**GA1 24:0**

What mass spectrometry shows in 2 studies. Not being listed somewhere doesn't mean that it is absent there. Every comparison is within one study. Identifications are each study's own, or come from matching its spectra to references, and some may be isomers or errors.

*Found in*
epididymal adipose tissue (Mus musculus); 1 study
skeletal muscle (Mus musculus); 1 study

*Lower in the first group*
aged (112 weeks) vs young (8 weeks), in femoral muscle of male C57BL/6J mice: 2.9x (n=5)